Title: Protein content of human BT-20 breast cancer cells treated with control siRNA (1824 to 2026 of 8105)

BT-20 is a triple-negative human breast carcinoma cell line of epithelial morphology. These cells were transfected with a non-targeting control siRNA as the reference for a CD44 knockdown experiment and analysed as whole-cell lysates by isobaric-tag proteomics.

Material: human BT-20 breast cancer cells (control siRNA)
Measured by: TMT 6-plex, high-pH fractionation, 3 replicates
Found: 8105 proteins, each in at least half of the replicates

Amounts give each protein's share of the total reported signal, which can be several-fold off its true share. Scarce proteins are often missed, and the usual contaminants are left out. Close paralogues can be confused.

gene,protein,abundance (%)
EIF4E,Eukaryotic translation initiation factor 4E,0.013
ANXA7,Annexin A7,0.013
RTN3,Reticulon-3,0.013
SMARCB1,SWI/SNF-related matrix-associated actin-dependent regulator of chromatin subfamily B member 1,0.013
XPC,DNA repair protein complementing XP-C cells,0.013
FAM50A,Protein FAM50A,0.013
NAPRT,Nicotinate phosphoribosyltransferase,0.013
OSBPL9,Oxysterol-binding protein-related protein 9,0.013
TEX2,Testis-expressed protein 2,0.013
PEX1,Peroxisomal ATPase PEX1,0.013
HMGCS1,"Hydroxymethylglutaryl-CoA synthase, cytoplasmic",0.013
GYS1,"Glycogen [starch] synthase, muscle",0.013
KIF11,Kinesin-like protein KIF11,0.013
PIGS,GPI-anchor transamidase component PIGS,0.013
PURB,Transcriptional regulator protein Pur-beta,0.013
PDSS2,All trans-polyprenyl-diphosphate synthase PDSS2,0.013
ESRP2,Epithelial splicing regulatory protein 2,0.013
ACSL3,Fatty acid CoA ligase Acsl3,0.013
GPC1,Glypican-1,0.013
RREB1,Ras-responsive element-binding protein 1,0.013
RAB35,Ras-related protein Rab-35,0.013
RPS28,Small ribosomal subunit protein eS28,0.013
PRMT5,Protein arginine N-methyltransferase 5,0.013
RRP1,Ribosomal RNA processing protein 1 homolog A,0.013
FAR1,Fatty acyl-CoA reductase 1,0.013
RPS14,Small ribosomal subunit protein uS11,0.013
SYNRG,Synergin gamma,0.013
CKAP2,Cytoskeleton-associated protein 2,0.013
RPS27,Small ribosomal subunit protein eS27,0.013
DENR,Density-regulated protein,0.013
DLG5,Disks large homolog 5,0.013
ARHGEF5,Rho guanine nucleotide exchange factor 5,0.013
CNPY3,Protein canopy homolog 3,0.013
DCAF1,DDB1- and CUL4-associated factor 1,0.013
ABI1,Abl interactor 1,0.013
H2AC4,Histone H2A type 1-B/E,0.013
MTCH2,Mitochondrial carrier homolog 2,0.013
PRKCA,Protein kinase C alpha type,0.013
WARS2,"Tryptophan--tRNA ligase, mitochondrial",0.013
PSAT1,Phosphoserine aminotransferase,0.013
THOC3,THO complex subunit 3,0.013
HOOK3,Protein Hook homolog 3,0.013
CHD1,Chromodomain-helicase-DNA-binding protein 1,0.013
S100A8,Protein S100-A8,0.013
ANXA6,Annexin A6,0.013
SGTA,Small glutamine-rich tetratricopeptide repeat-containing protein alpha,0.013
CARMIL1,F-actin-uncapping protein LRRC16A,0.013
AKAP17A,A-kinase anchor protein 17A,0.013
PDHX,"Pyruvate dehydrogenase protein X component, mitochondrial",0.013
NUDT5,ADP-sugar pyrophosphatase,0.013
MAN2A1,Alpha-mannosidase 2,0.013
SRSF5,Serine/arginine-rich splicing factor 5,0.013
LRRFIP2,Leucine-rich repeat flightless-interacting protein 2,0.013
CALCOCO2,Calcium-binding and coiled-coil domain-containing protein 2,0.013
DDX56,Probable ATP-dependent RNA helicase DDX56,0.013
EXOC7,Exocyst complex component 7,0.013
SLC38A10,Solute carrier family 38 member 10,0.013
STUB1,E3 ubiquitin-protein ligase CHIP,0.013
TIPRL,TIP41-like protein,0.013
PUM1,Pumilio homolog 1,0.013
BCAR1,Breast cancer anti-estrogen resistance protein 1,0.013
IGF2BP2,Insulin-like growth factor 2 mRNA-binding protein 2,0.013
PHF3,PHD finger protein 3,0.013
EIF2A,Eukaryotic translation initiation factor 2A,0.013
ATRX,Transcriptional regulator ATRX,0.013
CCZ1B,Vacuolar fusion protein CCZ1 homolog B,0.013
WDR26,WD repeat-containing protein 26,0.013
PRPSAP2,Phosphoribosyl pyrophosphate synthase-associated protein 2,0.013
FGD4,"FYVE, RhoGEF and PH domain-containing protein 4",0.013
PFDN6,Prefoldin subunit 6,0.013
IGSF3,Immunoglobulin superfamily member 3,0.013
BCAP29,B-cell receptor-associated protein 29,0.013
XRN1,5'-3' exoribonuclease 1,0.013
PSMB8,Proteasome subunit beta type-8,0.013
NCLN,BOS complex subunit NCLN,0.013
ARID4B,AT-rich interactive domain-containing protein 4B,0.013
HPCAL1,Hippocalcin-like protein 1,0.013
GSK3B,Glycogen synthase kinase-3 beta,0.013
UCHL5,Ubiquitin carboxyl-terminal hydrolase,0.013
NOL11,Nucleolar protein 11,0.013
AKR7A2,Aflatoxin B1 aldehyde reductase member 2,0.013
MAGI3,"Membrane-associated guanylate kinase, WW and PDZ domain-containing protein 3",0.013
S100A9,Protein S100-A9,0.013
ITPR2,"Inositol 1,4,5-trisphosphate-gated calcium channel ITPR2",0.013
KIF20A,Kinesin-like protein KIF20A,0.013
SNRPD3,Small nuclear ribonucleoprotein Sm D3,0.013
CTSZ,Cathepsin Z,0.013
SRP9,Signal recognition particle 9 kDa protein,0.013
EIF3G,Eukaryotic translation initiation factor 3 subunit G,0.013
UPF2,Regulator of nonsense transcripts 2,0.013
TAF15,TATA-binding protein-associated factor 2N,0.013
TSR1,Pre-rRNA-processing protein TSR1 homolog,0.013
DENND4C,DENN domain-containing protein 4C,0.013
EHMT1,Histone-lysine N-methyltransferase EHMT1,0.013
DECR1,"2,4-dienoyl-CoA reductase [(3E)-enoyl-CoA-producing], mitochondrial",0.013
MAD1L1,Mitotic spindle assembly checkpoint protein MAD1,0.013
ADRM1,Proteasomal ubiquitin receptor ADRM1,0.013
RAD21,Double-strand-break repair protein rad21 homolog,0.013
SPR,Sepiapterin reductase,0.013
GNAO1,Guanine nucleotide-binding protein G(o) subunit alpha,0.013
INTS3,Integrator complex subunit 3,0.013
PPIF,"Peptidyl-prolyl cis-trans isomerase F, mitochondrial",0.013
SCAF1,"Splicing factor, arginine/serine-rich 19",0.013
POGZ,Pogo transposable element with ZNF domain,0.013
OGT,UDP-N-acetylglucosamine--peptide N-acetylglucosaminyltransferase 110 kDa subunit,0.013
DPM1,Dolichol-phosphate mannosyltransferase subunit 1,0.013
NMI,N-myc-interactor,0.013
IPO4,Importin-4,0.013
ACOT7,Cytosolic acyl coenzyme A thioester hydrolase,0.013
CHP1,Calcineurin B homologous protein 1,0.013
CD59,CD59 glycoprotein,0.013
OTUB1,Ubiquitin thioesterase OTUB1,0.013
AK1,Adenylate kinase isoenzyme 1,0.013
DIS3,Exosome complex exonuclease RRP44,0.013
LACTB,"Serine beta-lactamase-like protein LACTB, mitochondrial",0.012
AKR1A1,Aldo-keto reductase family 1 member A1,0.012
PAK1IP1,p21-activated protein kinase-interacting protein 1,0.012
NAGK,N-acetyl-D-glucosamine kinase,0.012
PPP2R5E,Serine/threonine-protein phosphatase 2A 56 kDa regulatory subunit epsilon isoform,0.012
TAOK1,Serine/threonine-protein kinase TAO1,0.012
PPP4R2,Serine/threonine-protein phosphatase 4 regulatory subunit 2,0.012
GLUL,Glutamine synthetase,0.012
TTC1,Tetratricopeptide repeat protein 1,0.012
MFAP1,Microfibrillar-associated protein 1,0.012
STEAP4,Metalloreductase STEAP4,0.012
NOC2L,Nucleolar complex protein 2 homolog,0.012
SHC1,SHC-transforming protein 1,0.012
CDK11B,Cyclin-dependent kinase 11B,0.012
PPP1R9B,Neurabin-2,0.012
RELA,Transcription factor p65,0.012
CYP20A1,Cytochrome P450 20A1,0.012
SCAF4,SR-related and CTD-associated factor 4,0.012
MESD,LRP chaperone MESD,0.012
WTAP,Pre-mRNA-splicing regulator WTAP,0.012
MELTF,Melanotransferrin,0.012
ARL1,ADP-ribosylation factor-like protein 1,0.012
L1CAM,Neural cell adhesion molecule L1,0.012
EPS15,Epidermal growth factor receptor substrate 15,0.012
ZNF217,Zinc finger protein 217,0.012
RPS26,Small ribosomal subunit protein eS26,0.012
DCAF13,DDB1- and CUL4-associated factor 13,0.012
GCC1,GRIP and coiled-coil domain-containing protein 1,0.012
SLC12A4,Solute carrier family 12 member 4,0.012
MEPCE,7SK snRNA methylphosphate capping enzyme,0.012
WASF2,Actin-binding protein WASF2,0.012
ABCC3,ATP-binding cassette sub-family C member 3,0.012
UBE3A,Ubiquitin-protein ligase E3A,0.012
PLCG1,"1-phosphatidylinositol 4,5-bisphosphate phosphodiesterase gamma-1",0.012
CYRIB,CYFIP-related Rac1 interactor B,0.012
PLXNA1,Plexin-A1,0.012
PSMB4,Proteasome subunit beta type-4,0.012
NOL6,Nucleolar protein 6,0.012
PEPD,Xaa-Pro dipeptidase,0.012
DAZAP1,DAZ-associated protein 1,0.012
AP1S1,AP-1 complex subunit sigma-1A,0.012
NUMB,Protein numb homolog,0.012
ARHGAP29,Rho GTPase-activating protein 29,0.012
NLN,"Neurolysin, mitochondrial",0.012
PSMD7,26S proteasome non-ATPase regulatory subunit 7,0.012
SEL1L,Protein sel-1 homolog 1,0.012
PPFIBP1,Liprin-beta-1,0.012
GNL3,Guanine nucleotide-binding protein-like 3,0.012
VPS18,Vacuolar protein sorting-associated protein 18 homolog,0.012
PPME1,Protein phosphatase methylesterase 1,0.012
PADI3,Protein-arginine deiminase type-3,0.012
ZW10,Centromere/kinetochore protein zw10 homolog,0.012
CSTF2T,Cleavage stimulation factor subunit 2 tau variant,0.012
STAMBP,STAM-binding protein,0.012
FLAD1,FAD synthase,0.012
PDCD6,Programmed cell death protein 6,0.012
RPL37A,Large ribosomal subunit protein eL43,0.012
CP,Ceruloplasmin,0.012
TIMM9,Mitochondrial import inner membrane translocase subunit Tim9,0.012
ARMC6,Armadillo repeat-containing protein 6,0.012
ARFGAP1,ADP-ribosylation factor GTPase-activating protein 1,0.012
CRYBG3,Very large A-kinase anchor protein,0.012
URB1,Nucleolar pre-ribosomal-associated protein 1,0.012
PFDN5,Prefoldin subunit 5,0.012
PLCB3,"1-phosphatidylinositol 4,5-bisphosphate phosphodiesterase beta-3",0.012
SAR1A,Small COPII coat GTPase SAR1A,0.012
VWA5A,von Willebrand factor A domain-containing protein 5A,0.012
FAM136A,Protein FAM136A,0.012
PARN,Poly(A)-specific ribonuclease PARN,0.012
SOS1,Son of sevenless homolog 1,0.012
MAN1A2,"Mannosyl-oligosaccharide 1,2-alpha-mannosidase IB",0.012
HMMR,Hyaluronan mediated motility receptor,0.012
SCARB2,Lysosome membrane protein 2,0.012
EOGT,EGF domain-specific O-linked N-acetylglucosamine transferase,0.012
MRPL15,Large ribosomal subunit protein uL15m,0.012
RAB13,Ras-related protein Rab-13,0.012
NF1,Neurofibromin,0.012
RICTOR,Rapamycin-insensitive companion of mTOR,0.012
ZC3H13,Zinc finger CCCH domain-containing protein 13,0.012
USP28,Ubiquitin carboxyl-terminal hydrolase 28,0.012
GTF2F1,General transcription factor IIF subunit 1,0.012
MTPAP,"Poly(A) RNA polymerase, mitochondrial",0.012
NSD3,Histone-lysine N-methyltransferase NSD3,0.012
ELOB,Elongin-B,0.012
WDR82,WD repeat-containing protein 82,0.012
NEDD8-MDP1,Protein NEDD8-MDP1,0.012
TST,Thiosulfate sulfurtransferase,0.012
COG4,Conserved oligomeric Golgi complex subunit 4,0.012
USP15,Ubiquitin carboxyl-terminal hydrolase 15,0.012